# Bacteroides thetaiotaomicron BT_0149 Peptidase

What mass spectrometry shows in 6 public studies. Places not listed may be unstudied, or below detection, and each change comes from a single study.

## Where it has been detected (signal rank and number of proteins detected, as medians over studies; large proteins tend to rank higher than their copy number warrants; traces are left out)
- cultured cells [rank 670 of 1900 (4 studies, 400 to 920)]
- cultured cells (Bacteroides thetaiotaomicron with Agathobacter rectalis) [rank 720 of 2000 (1 study)]

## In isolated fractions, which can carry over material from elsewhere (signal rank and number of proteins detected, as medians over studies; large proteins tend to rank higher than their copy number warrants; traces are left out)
- cultured cells, membranes [rank 530 of 3200 (1 study)]

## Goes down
- Bacteroides thetaiotaomicron VPI-5482 cultures in minimal medium | egg-white protein vs glucose as sole carbon source | 2.4x (n=3)
- Bacteroides thetaiotaomicron VPI-5482 cultures in minimal medium | mucin vs glucose as sole carbon source | 2.8x (n=3)
- Bacteroides thetaiotaomicron VPI-5482 cultures in minimal medium | soy protein vs glucose as sole carbon source | 2.6x (n=3)
- outer membrane vesicles from cultures of Bacteroides thetaiotaomicron VPI-5482 | glucose-6-phosphate dehydrogenase (BT1221) deletion vs wild type | 1.6x (n=5)
- whole cells of Bacteroides thetaiotaomicron VPI-5482 | BT1221 (G6PDH) deletion vs wild type | 3x (n=6)
- whole cells of Bacteroides thetaiotaomicron VPI-5482 | rokA (glucokinase) deletion vs wild type | 1.9x (n=5)
- whole cells of Bacteroides thetaiotaomicron VPI-5482 | rokA deletion in ppGpp0 background vs ppGpp0 alone | 2x (n=6)